## SIK3 Uncharacterized protein, Gallus gallus [F1N8N8]

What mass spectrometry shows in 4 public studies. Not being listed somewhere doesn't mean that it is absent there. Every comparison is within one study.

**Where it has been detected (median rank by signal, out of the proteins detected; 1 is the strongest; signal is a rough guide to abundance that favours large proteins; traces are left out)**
• DT40 cells — rank 2500 of 6100 (1 study)
• liver — rank 2700 of 5300 (1 study)
• brain — rank 3100 of 6300 (1 study)

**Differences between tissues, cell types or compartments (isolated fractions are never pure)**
• Gallus gallus embryo cells; migrasomes (collagen) vs cell body: 1.6x lower (n=3)
• Gallus gallus embryo cells; migrasomes (trypsin) vs cell body: 1.9x lower (n=2)